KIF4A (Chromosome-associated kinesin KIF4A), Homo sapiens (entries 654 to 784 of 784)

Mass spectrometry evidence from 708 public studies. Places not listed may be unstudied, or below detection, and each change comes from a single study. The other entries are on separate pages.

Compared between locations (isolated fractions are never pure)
Homo sapiens cultured cells | nucleus vs cytoplasm in mock-infected cells | 2.4x higher (n=4)
Homo sapiens | fibroblasts vs iPSCs | 2.1x lower (n=3)
Homo sapiens | foreskin fibroblasts vs H9 embryonic stem cells | 1.9x lower (n=3)
Homo sapiens | foreskin fibroblasts vs HS980 embryonic stem cells | 2.3x lower (n=3)
Homo sapiens | immortalized HCMEC/D3 cells vs primary HBMVEC | 1.9x higher (n=3)
Homo sapiens HEK293F cells | nuclear fraction vs cytoplasmic fraction | 5.5x higher (n=4)
human HEK293T cells expressing cleavable epitope-tagged REEP5 | microsomes vs cell lysate | 1.8x lower (n=3)
human HEK293T cells expressing cleavable epitope-tagged SEC61b | microsomes vs cell lysate | 2.2x lower (n=3)
Homo sapiens | HepG2 cells vs PH5CH hepatocytes | 5.1x lower (n=3)
Homo sapiens | HT-29 cells vs iPSCs | 1.6x higher (n=3)
Homo sapiens | Huh-7 Lunet hepatoma cells vs HEK293 cells | 1.6x higher (n=4)
Homo sapiens | HUVECs vs iPSCs | 4.7x lower (n=3)
Homo sapiens | hiPS cells vs HEK293 cells, both carrying inducible KRAB-dCas9 | 3.8x higher (n=3)
extracellular vesicles from conditioned medium of human Jurkat cells | 30,000 g pellet vs 10,000 g pellet | 2.1x lower (n=3)
extracellular vesicles from conditioned medium of human Jurkat cells | 100,000 g pellet vs 10,000 g pellet | 9x lower (n=3)
Homo sapiens | KURAMOCHI vs OVSAHO cells | 2.5x lower (n=6)
Homo sapiens | KURAMOCHI vs NIHOVCAR3 cells | 3x lower (n=6)
extracellular vesicles from human MDA-MB-231 breast cancer cells | MoVes vs small EVs | 6.8x higher (n=3)
human neural stem cells | nucleus vs whole cell input | 3.4x higher (n=4)
human neural stem cells | nucleus vs cytosol | 6x higher (n=4)
Homo sapiens | hSYN1::dTomato+ neurons vs SOX2::EGFP+ progenitors at day 40 | 3.2x lower (n=3)
Homo sapiens | hSYN1::dTomato+ neurons vs SOX2::EGFP+ progenitors at day 60 | 2.8x lower (n=3)
Homo sapiens | hSYN1::dTomato+ neurons vs SOX2::EGFP+ progenitors at day 90 | 3.3x lower (n=3)
Homo sapiens | hSYN1::dTomato+ neurons vs SOX2::EGFP+ progenitors at day 120 | 3.8x lower (n=3)
Homo sapiens | PC3 vs 22RV1 cells, both vehicle controls in full medium | 1.6x lower (n=2)
Homo sapiens | SCC-25 cells vs HSC-6 cells | 3.8x lower (n=3)
human SW480 colorectal cancer cells | small membrane-bound remnants vs cell lysate | 6.8x higher (n=3)
human SW620 colorectal cancer cells | small membrane-bound remnants vs cell lysate | 32x higher (n=3)

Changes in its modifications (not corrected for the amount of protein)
K593 acetylation (O95239): human HAP1 cells | MS-275 (3 µM, 6 h) vs untreated | 1.8x higher (n=3)
K593 acetylation (O95239): human HAP1 cells | MS-275 (3 µM, 24 h) vs untreated | 4x higher (n=3)
K593 acetylation (O95239): human HAP1 cells | HDAC3 knockout with catalytically inactive HDAC3 vs wild type | 1.4x higher (n=3)
K794 acetylation (O95239): human HAP1 cells | MS-275 (3 µM, 24 h) vs untreated | 1.6x higher (n=3)
S1001 phosphorylation (O95239): human SW-480 colorectal adenocarcinoma cells | LB-100 (4 µM, 12 h) vs untreated | 3.8x higher (n=4)
S1001 phosphorylation (O95239): human U251 glioblastoma cells | 10 µM ALGERNON (72 h) vs untreated | 2.4x higher (n=4)
S1038 phosphorylation (O95239): human A549 cells | HBSS starvation (1 h) vs fed DMEM | 1.9x lower (n=6)
S1038 phosphorylation (O95239): human PANC-1 pancreatic carcinoma cells | vvDD-IL2 vaccinia virus infection vs mock | 1.6x lower (n=4)
S1038 phosphorylation (O95239): human SW-480 colorectal adenocarcinoma cells | LB-100 (4 µM, 12 h) vs untreated | 2.4x higher (n=4)
S1048 and/or S1051 phosphorylation (O95239): human PANC-1 pancreatic carcinoma cells | vvDD-IL2 vaccinia virus infection vs mock | 1.7x lower (n=4)
S1126 phosphorylation (O95239): human PANC-1 pancreatic carcinoma cells | vvDD-IL2 vaccinia virus infection vs mock | 1.8x lower (n=4)
S1126 phosphorylation (O95239): human pancreatic ductal adenocarcinoma cells | copanlisib (24 h) vs vehicle control (24 h) | 2x lower (n=3)
S1126 phosphorylation (O95239): human pancreatic ductal adenocarcinoma cells | copanlisib plus subasumstat (24 h) vs vehicle control (24 h) | 2.1x lower (n=3)
S1139 phosphorylation (O95239): human OVCAR5 ovarian cancer cells | cisplatin for 24 h vs untreated, V5 control cells | quantified only in V5 cisplatin 24h (n=4)
S1139 phosphorylation (O95239): human pancreatic ductal adenocarcinoma cells | copanlisib plus subasumstat (24 h) vs vehicle control (24 h) | 1.6x lower (n=3)
S1186 phosphorylation (O95239): human PANC-1 pancreatic carcinoma cells | vvDD-IL2 vaccinia virus infection vs mock | 2x lower (n=4)
S1186 phosphorylation (O95239): human RPE-1 retinal pigment epithelial cells | DYRK1A(WT)-SFB overexpression vs parental | 3.7x lower (n=4)
S1186 phosphorylation (O95239): human RPE-1 retinal pigment epithelial cells | kinase-dead DYRK1A(K188R)-SFB vs wild-type DYRK1A-SFB overexpression | 4.3x higher (n=4)
S1225 phosphorylation (O95239): human BE(2)-C MYCN-amplified neuroblastoma cells | vincristine vs untreated | 2.6x higher (n=3)
S1225 phosphorylation (O95239): human HCT116 cells | Salmonella infection (30 min) vs uninfected | 2.9x higher (n=3)
S1225 phosphorylation (O95239): human HCT116 cells | Salmonella infection (2 h) vs uninfected | 2.8x higher (n=3)
S1225 phosphorylation (O95239): human Jurkat T cells | activation for 18 h vs unstimulated | 1.6x higher (n=3)
S1225 phosphorylation (O95239): human OVCAR5 ovarian cancer cells | cisplatin for 24 h vs untreated, V5 control cells | 1.8x lower (n=4)
S1225 phosphorylation (O95239): human RPE-1 retinal pigment epithelial cells | DYRK1A(WT)-SFB overexpression vs parental | 3.2x lower (n=4)
S1225 phosphorylation (O95239): human RPE-1 retinal pigment epithelial cells | kinase-dead DYRK1A(K188R)-SFB vs wild-type DYRK1A-SFB overexpression | 2.4x higher (n=4)
S1225 phosphorylation (O95239): human U251 glioblastoma cells | 10 µM ALGERNON (72 h) vs untreated | 1.8x higher (n=4)
S394 phosphorylation (O95239): human PANC-1 pancreatic carcinoma cells | vvDD-IL2 vaccinia virus infection vs mock | 1.4x lower (n=4)
S394 phosphorylation (O95239): human pancreatic ductal adenocarcinoma cells | copanlisib (24 h) vs vehicle control (24 h) | 1.7x lower (n=3)
S394 phosphorylation (O95239): human RPE-1 retinal pigment epithelial cells | DYRK1A(WT)-SFB overexpression vs parental | 2.8x lower (n=4)
S394 phosphorylation (O95239): human RPE-1 retinal pigment epithelial cells | kinase-dead DYRK1A(K188R)-SFB vs wild-type DYRK1A-SFB overexpression | 2.4x higher (n=4)
S394 phosphorylation (O95239): human pluripotent stem cells differentiating into cerebral organoids | 1 day vs 0 min of differentiation | 1.4x higher (n=4)
S394 phosphorylation (O95239): human pluripotent stem cells differentiating into cerebral organoids | 4 days vs 0 min of differentiation | 1.8x higher (n=4)
S394 phosphorylation (O95239): human pluripotent stem cells differentiating into cerebral organoids | 8 days vs 0 min of differentiation | 1.5x higher (n=4)
S394 phosphorylation (O95239): human SW-480 colorectal adenocarcinoma cells | LB-100 (4 µM, 12 h) vs untreated | 2x lower (n=4)
S394 phosphorylation (O95239): human U251 glioblastoma cells | 10 µM L41 (72 h) vs untreated | 1.6x higher (n=4)
S507 phosphorylation (O95239): human pancreatic ductal adenocarcinoma cells | copanlisib plus subasumstat (24 h) vs vehicle control (24 h) | 1.8x lower (n=3)
S801 phosphorylation (O95239): human A549 cells | rapamycin (1 h) vs untreated in DMEM | 3.1x lower (n=6)
S801 phosphorylation (O95239): human BL-2 Burkitt lymphoma cells | 30 min anti-IgM stimulation vs unstimulated, both with DMSO solvent | 1.6x higher (n=2)
S801 phosphorylation (O95239): human BT-474 cells | 10% serum (10 min) vs untreated | 1.5x higher (n=4)
S801 phosphorylation (O95239): human cardiac myocytes (HCM) in culture | 10% serum (10 min) vs untreated | 3x higher (n=4)
S801 phosphorylation (O95239): human D425 medulloblastoma cells | bFGF (50 ng/ml, 5 min) vs PBS, both with DMSO pretreatment | 1.5x higher (n=3)
S801 phosphorylation (O95239): human D425 medulloblastoma cells | bFGF (50 ng/ml, 5 min) vs PBS, both with Prostetin pretreatment | 1.3x higher (n=3)
S801 phosphorylation (O95239): human DLD-1 cells | 10% serum (10 min) vs untreated | 4.6x higher (n=4)
S801 phosphorylation (O95239): human HaCaT cells | 10% serum (10 min) vs untreated | 10x higher (n=4)
S801 phosphorylation (O95239): human HCT116 cells | Salmonella infection (30 min) vs uninfected | 1.6x higher (n=3)
S801 phosphorylation (O95239): human HepG2 cells | 10% serum (10 min) vs untreated | 2.3x higher (n=4)
S801 phosphorylation (O95239): human Jurkat T cells | activation for 6 h vs unstimulated | 1.9x lower (n=3)
S801 phosphorylation (O95239): human Jurkat T cells | activation for 18 h vs unstimulated | 1.8x lower (n=3)
S801 phosphorylation (O95239): human MCF7 breast cancer cells | EGF 5 nM (10 min) vs unstimulated in parental cells | 4.7x higher (n=3)
S801 phosphorylation (O95239): human MCF7 breast cancer cells | EGF 5 nM (10 min) vs unstimulated in LTED cells | 3.5x higher (n=3)
S801 phosphorylation (O95239): human MIA PaCa-2 cells | 10% serum (10 min) vs untreated | 2.2x higher (n=4)
S801 phosphorylation (O95239): human ML-1 cells | 10% serum (10 min) vs untreated | 3x higher (n=4)
S801 phosphorylation (O95239): human OE19 oesophageal adenocarcinoma cells | lapatinib (2 h) vs DMSO | 6.3x lower (n=3)
S801 phosphorylation (O95239): human OVCAR5 ovarian cancer cells | cisplatin for 24 h vs untreated, V5-CT45 cells | 2x lower (n=4)
S801 phosphorylation (O95239): human retinal pigment epithelial cells | USP7 inhibitor (2 h) vs untreated | 1.3x higher (n=3)
S801 phosphorylation (O95239): human retinal pigment epithelial cells | okadaic acid vs untreated | 6.1x higher (n=3)
S801 phosphorylation (O95239): human RPE1 epithelial cells | DYRK1B-SFB overexpression (doxycycline, 36 h) vs DYRK1B control line | 1.4x lower (n=2)
S801 phosphorylation (O95239): human RPE-1 retinal pigment epithelial cells | DYRK1A(WT)-SFB overexpression vs parental | 3.8x lower (n=4)
S801 phosphorylation (O95239): human RPE-1 retinal pigment epithelial cells | kinase-dead DYRK1A(K188R)-SFB vs wild-type DYRK1A-SFB overexpression | 4.1x higher (n=4)
S801 phosphorylation (O95239): human SU-DHL-4 cells | additional 10% serum (10 min) vs untreated | 1.6x higher (n=4)
S801 phosphorylation (O95239): human SW-480 colorectal adenocarcinoma cells | LB-100 (4 µM, 12 h) vs untreated | 3.3x higher (n=4)
S801 phosphorylation (O95239): human U251 glioblastoma cells | 10 µM ALGERNON (72 h) vs untreated | 2x higher (n=4)
S810 phosphorylation (O95239): human OVCAR5 ovarian cancer cells | cisplatin for 24 h vs untreated, V5 control cells | 5.1x higher (n=4)
S810 phosphorylation (O95239): human RPE-1 retinal pigment epithelial cells | DYRK1A(WT)-SFB overexpression vs parental | 1.7x lower (n=4)
S810 phosphorylation (O95239): human RPE-1 retinal pigment epithelial cells | kinase-dead DYRK1A(K188R)-SFB vs wild-type DYRK1A-SFB overexpression | 1.8x higher (n=4)
S815 phosphorylation (O95239): human Jurkat T cells | activation for 6 h vs unstimulated | 1.6x higher (n=3)
S815 phosphorylation (O95239): human Jurkat T cells | activation for 18 h vs unstimulated | 2.6x higher (n=3)
S815 phosphorylation (O95239): human pluripotent stem cells differentiating into cerebral organoids | 1 day vs 0 min of differentiation | 1.3x higher (n=4)
S815 phosphorylation (O95239): human pluripotent stem cells differentiating into cerebral organoids | 4 days vs 0 min of differentiation | 1.8x higher (n=4)
S815 phosphorylation (O95239): human pluripotent stem cells differentiating into cerebral organoids | 8 days vs 0 min of differentiation | 1.6x higher (n=4)
S815 phosphorylation (O95239): human SW-480 colorectal adenocarcinoma cells | LB-100 (4 µM, 12 h) vs untreated | 1.8x lower (n=4)
S815 phosphorylation (O95239): human U251 glioblastoma cells | 10 µM L41 (72 h) vs untreated | 1.8x higher (n=4)
S941 phosphorylation (O95239): human PANC-1 pancreatic carcinoma cells | vvDD-IL2 vaccinia virus infection vs mock | 1.8x lower (n=4)
S951 phosphorylation (O95239): human pluripotent stem cells differentiating into cerebral organoids | 1 day vs 0 min of differentiation | 1.3x higher (n=4)
S953 phosphorylation (O95239): human U251 glioblastoma cells | 10 µM L41 (72 h) vs untreated | 1.8x higher (n=4)
S961 phosphorylation (O95239): human PANC-1 pancreatic carcinoma cells | vvDD-IL2 vaccinia virus infection vs mock | 3x lower (n=4)
T1161 phosphorylation (O95239): human cardiac myocytes (HCM) in culture | 10% serum (10 min) vs untreated | 20x lower (n=4)
T1161 phosphorylation (O95239): human HaCaT cells | 10% serum (10 min) vs untreated | 2.5x lower (n=4)
T1181 phosphorylation (O95239): human HCT116 cells | Salmonella infection (30 min) vs uninfected | 2.3x lower (n=3)
T1181 phosphorylation (O95239): human HCT116 cells | Salmonella infection (2 h) vs uninfected | 2.4x lower (n=3)
T1181 phosphorylation (O95239): human MIA PaCa-2 pancreatic cancer cells | MRTX1257 (24 h) vs DMSO | 1.9x lower (n=4)
T1181 phosphorylation (O95239): human OVCAR5 ovarian cancer cells | cisplatin for 24 h vs untreated, V5 control cells | 2.7x lower (n=4)
T1181 phosphorylation (O95239): human OVCAR5 ovarian cancer cells | cisplatin for 24 h vs untreated, V5-CT45 cells | 2x lower (n=4)
T1181 phosphorylation (O95239): human PANC-1 pancreatic carcinoma cells | vvDD-IL2 vaccinia virus infection vs mock | 1.9x lower (n=4)
T1181 phosphorylation (O95239): human SW-480 colorectal adenocarcinoma cells | LB-100 (4 µM, 12 h) vs untreated | 2x higher (n=4)
T1181 phosphorylation (O95239): human U251 glioblastoma cells | 10 µM ALGERNON (72 h) vs untreated | 1.9x higher (n=4)
T799 phosphorylation (O95239): human BL-2 Burkitt lymphoma cells | 30 min anti-IgM stimulation vs unstimulated, both with DMSO solvent | 2.6x lower (n=2)
T799 phosphorylation (O95239): human BT-474 cells | 10% serum (10 min) vs untreated | 3.7x higher (n=4)
T799 phosphorylation (O95239): patient-derived glioblastoma stem-like cells grown in culture | Humanin (200 nM, 12 h) vs untreated | 2x lower (n=3)
T799 phosphorylation (O95239): human NCI-H358 lung cancer cells | MRTX1257 (24 h) vs DMSO | 1.4x lower (n=4)
T799 phosphorylation (O95239): human HaCaT cells | 10% serum (10 min) vs untreated | 7.7x higher (n=4)
T799 phosphorylation (O95239): human HCT116 cells | Salmonella infection (30 min) vs uninfected | 1.5x higher (n=3)
T799 phosphorylation (O95239): human HCT116 cells | Salmonella infection (2 h) vs uninfected | 1.8x lower (n=3)
T799 phosphorylation (O95239): human HCT116 cells | Salmonella infection for 2 h vs 30 min | 2.8x lower (n=3)
T799 phosphorylation (O95239): human retinal pigment epithelial cells | USP7 inhibitor (2 h) vs untreated | 1.4x higher (n=3)
T799 phosphorylation (O95239): human retinal pigment epithelial cells | okadaic acid vs untreated | 8.8x higher (n=3)
T799 phosphorylation (O95239): human RPE1 epithelial cells | DYRK1B-SFB overexpression (doxycycline, 36 h) vs DYRK1B control line | 2.3x lower (n=2)
T799 phosphorylation (O95239): human SW-480 colorectal adenocarcinoma cells | LB-100 (4 µM, 12 h) vs untreated | 4.4x higher (n=4)
T799 phosphorylation (O95239): human U251 glioblastoma cells | 10 µM ALGERNON (72 h) vs untreated | 1.5x higher (n=4)
T803 phosphorylation (O95239): human NCI-H358 lung cancer cells | MRTX1257 (24 h) vs DMSO | 3.3x lower (n=4)
T803 phosphorylation (O95239): human SW837 colorectal cancer cells | MRTX1257 (24 h) vs DMSO | 1.7x lower (n=4)
T817 phosphorylation (O95239): human SW837 colorectal cancer cells | MRTX1257 (72 h) vs DMSO | 2.6x lower (n=4)
Y1046 phosphorylation (O95239): human OVCAR-8 ovarian cancer cells | brigatinib (2.5 µM, 24 h) vs untreated | 1.6x lower (n=3)